Homo sapiens CPXM1 – Probable carboxypeptidase X1

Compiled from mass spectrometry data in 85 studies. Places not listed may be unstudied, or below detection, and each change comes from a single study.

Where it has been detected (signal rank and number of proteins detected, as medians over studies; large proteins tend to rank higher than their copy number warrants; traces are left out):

• lentoid bodies — rank 690 of 8700 (1 study)
• kidney organoids — rank 510 of 3800 (2 studies, 460 to 550)
• decidua — rank 400 of 1900 (1 study)
• stem cell-derived cardiomyocyte aggregates — rank 660 of 4000 (1 study)
• follicular fluid — rank 430 of 980 (1 study)
• iPSC-derived skeletal muscle cells — rank 640 of 1200 (1 study)
• midbrain organoids — rank 1500 of 6300 (1 study)
• breast — rank 1300 of 4600 (2 studies, 640 to 2000)
• brainstem organoids — rank 1100 of 3000 (1 study)
• cerebral organoids — rank 1600 of 6800 (4 studies, 1100 to 2200)
• stem cell-derived islets — rank 1500 of 4700 (1 study)
• cardiac organoids — rank 1600 of 5200 (2 studies, 1000 to 2300)
• meninges — rank 1300 of 3100 (1 study)
• iPSC-derived cardioids — rank 1700 of 4600 (1 study)
• amniotic fluid — rank 1100 of 1800 (1 study)
• nasal mucosa — rank 1700 of 4000 (1 study)
• choroid plexus organoids — rank 2200 of 6300 (1 study)
• skin — rank 1700 of 3300 (2 studies, 1000 to 2500)
• iPSC-derived cardiac cells — rank 2600 of 6800 (1 study)
• iPSC-derived cardiomyocytes — rank 3200 of 8800 (2 studies, 3000 to 3400)
• ovarian carcinoma — rank 2300 of 4400 (1 study)
• iPSC-derived midbrain progenitor cells — rank 2900 of 6700 (1 study)
• embryoid bodies — rank 3600 of 9000 (1 study)
• thoracic aorta — rank 3100 of 6800 (1 study)
• ovarian tumor — rank 3300 of 7300 (3 studies, 2300 to 4100)
• breast tumor — rank 2800 of 4800 (2 studies, 1500 to 4100)
• hESC-derived organoids — rank 3500 of 7200 (1 study)
• Merkel cell carcinoma xenograft tumor (Homo sapiens with Mus musculus) — rank 4500 of 11000 (1 study)
• medulloblastoma tumor — rank 4000 of 8300 (1 study)
• iPSC-derived myoblasts — rank 3500 of 5700 (1 study)
• pancreatic stroma — rank 3500 of 5300 (1 study)
• medulloblastoma — rank 4200 of 7700 (2 studies, 3900 to 4400)
• foreskin fibroblasts — rank 4500 of 9000 (1 study)
• iPSC-derived dopaminergic neurons — rank 4500 of 8800 (1 study)
• induced pluripotent stem cells — rank 4500 of 7900 (4 studies, 3900 to 5600)
• pancreatic tumor — rank 4800 of 8200 (2 studies, 4500 to 5000)
• D283 Med cells — rank 5200 of 9600 (1 study)
• SH-SY5Y cells — rank 4700 of 7500 (2 studies, 3400 to 6000)
• iPSC-derived astrocytes — rank 4600 of 6800 (3 studies, 1400 to 4700)
• embryonic stem cells — rank 5500 of 9300 (2 studies, 4600 to 6500)
• KCNR cells — rank 5400 of 8700 (1 study)
• melanoma — rank 5000 of 7300 (1 study)
• GSC456 glioblastoma stem cells — rank 4900 of 7000 (1 study)
• induced neurons — rank 5500 of 8700 (2 studies, 5300 to 5800)
• colorectal tumor — rank 6000 of 10000 (1 study)
• Mast97 cells — rank 5700 of 8700 (1 study)
• iPSC-derived neural cells — rank 5600 of 8300 (1 study)
• head and neck squamous cell carcinoma tumor — rank 6100 of 9200 (1 study)

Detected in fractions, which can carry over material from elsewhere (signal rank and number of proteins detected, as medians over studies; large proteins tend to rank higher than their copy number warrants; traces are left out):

• glioblastoma cells, culture medium — rank 140 of 2300 (1 study)
• iPSC-derived cardiomyocytes, culture medium — rank 120 of 1500 (1 study)
• blood vessel organoids, secretome — rank 81 of 510 (1 study)
• cerebral organoids, extracellular vesicles — rank 140 of 1300 (1 study)
• kidney organoids, extracellular matrix — rank 290 of 3500 (1 study)
• NB-19 cells, culture medium — rank 160 of 750 (1 study)
• Kelly cells, culture medium — rank 190 of 690 (1 study)
• HEK293 cells, culture medium — rank 370 of 2500 (1 study)
• kidney organoids, cellular fraction — rank 820 of 4100 (1 study)
• iPSC-derived astrocytes, culture medium — rank 740 of 3100 (1 study)
• Expi293F cells, extracellular vesicles — rank 860 of 2900 (1 study)

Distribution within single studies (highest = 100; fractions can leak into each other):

• CCRF-CEM cells 100, SEM cells 78, NALL-1 cells 76, RCH-ACV cells 73, down to Kasumi-10 cells 16

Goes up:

• embryoid body differentiation vs undifferentiated stem cells, in embryoid bodies differentiated from human H9 embryonic stem cells vs human H9 embryonic stem cells: 1.6× (n=3)
• testosterone, follistatin and myokine cocktail combined vs untreated, in human embryonic stem cell-derived skeletal muscle myotubes (GENEA016 line) differentiated in culture: 2× (n=3)
• iPSC 201B7 vs parental dermal fibroblasts, in human induced pluripotent stem cells 201B7 vs human dermal fibroblasts HDF1388 in culture: quantified only in iPSC (n=3)
• day 60 vs day 5 of maturation, cTnC D65A mutant, in human iPSC-derived cardiomyocytes: 4.4× (n=3)
• day 9 of differentiation vs day 0 iPSCs, in human Ff-I01 iPSCs differentiated into hepatocyte-like cells in 2D culture: 2.1× (n=3)
• day 11 of differentiation vs day 0 iPSCs, in human Ff-I01 iPSCs differentiated into hepatocyte-like cells in 2D culture: 1.7× (n=3)
• day 13 of differentiation vs day 0 iPSCs, in human Ff-I01 iPSCs differentiated into hepatocyte-like cells in 2D culture: 1.5× (n=3)
• squamous cell carcinoma vs adenocarcinoma, in early-stage non-small cell lung cancer tumours: 1.3× (n=32)
• differentiated vs undifferentiated, wild type, in human SH-SY5Y neuroblastoma cells: 2.4× (n=3)
• retinoic acid in 10% FBS for 6 days vs undifferentiated, in human SH-SY5Y neuroblastoma cells: 2.7× (n=3)
• retinoic acid then retinoic acid plus TPA in 10% FBS for 6 days vs undifferentiated, in human SH-SY5Y neuroblastoma cells: 3.1× (n=3)
• retinoic acid in 3% FBS for 6 days vs undifferentiated, in human SH-SY5Y neuroblastoma cells: 3.2× (n=3)
• retinoic acid then retinoic acid plus TPA in 3% FBS for 6 days vs undifferentiated, in human SH-SY5Y neuroblastoma cells: 3.1× (n=3)
• 7 days after wounding vs 1 day after wounding, in full-thickness skin biopsies from leg wounds of healthy older adults: 2.1× (n=14)
• 8 days vs 0 min of differentiation, in human pluripotent stem cells differentiating into cerebral organoids: 1.9× (n=4)

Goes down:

• adrenocortical tumour vs normal adrenal tissue, in adrenal gland tissue from children: 1.9× (n=32)
• cortical organoids (IDMA medium) vs undifferentiated iPSCs, in 10-week cortical organoids differentiated from human induced pluripotent stem cells vs human induced pluripotent stem cells (UCLiOO017-A-1 line): quantified only in iPSC (n=3)
• day 1 vs day 0 of neuronal differentiation, in H9 human embryonic stem cells differentiating into induced neurons by NGN2 induction: 3× (n=2)
• day 2 vs day 0 of neuronal differentiation, in H9 human embryonic stem cells differentiating into induced neurons by NGN2 induction: 2.9× (n=2)
• day 4 vs day 0 of neuronal differentiation, in H9 human embryonic stem cells differentiating into induced neurons by NGN2 induction: 2× (n=2)
• day 6 vs day 0 of neuronal differentiation, in H9 human embryonic stem cells differentiating into induced neurons by NGN2 induction: 3× (n=2); this study has 3 more such comparisons
• day 7 of neuronal induction vs undifferentiated iPSCs, in human iPSC-derived cells carrying doxycycline-inducible NGN2, cultured feeder-free: 2× (n=3)
• day 17 of differentiation vs day 0, in human induced pluripotent stem cells differentiated into keratinocytes in culture: quantified only in Day 0 (n=5)
• day 21 of differentiation vs day 0 iPSCs, in human Ff-I01 iPSCs differentiated into hepatocyte-like cells in 2D culture: 1.9× (n=3)
• hypoxia (1% O2, 48 h) vs normoxia at day 20, in iPSC-derived kidney organoids at day 20 of differentiation: 2× (n=4)
• ALKAL2 with lorlatinib vs ALKAL2 alone, 24 h, in human NB1 neuroblastoma cells: 1.3× (n=2)
• 12 h after enzymatic dissociation vs undissociated monolayer, in human induced pluripotent stem cell-derived retinal pigment epithelium monolayers: 1.9× (n=3)
• 48 h after enzymatic dissociation vs undissociated monolayer, in human induced pluripotent stem cell-derived retinal pigment epithelium monolayers: 1.7× (n=3)

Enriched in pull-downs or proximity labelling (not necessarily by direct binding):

• 3xFLAG-AMBRA1 pull-down vs 3xFLAG alone, both with pevonedistat, in anti-FLAG pull-downs from human BT-12 atypical teratoid rhabdoid tumor cells: 2.3× (n=5)
• nanoparticle set A enrichment vs no nanoparticles, in human cerebrospinal fluid peptides in the flow-through of mixed-mode anion exchange glycopeptide enrichment: 7.7× (n=2)

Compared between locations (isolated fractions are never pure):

• subacromial bursa vs supraspinatus tendon, in Homo sapiens: 2.1× lower (n=7)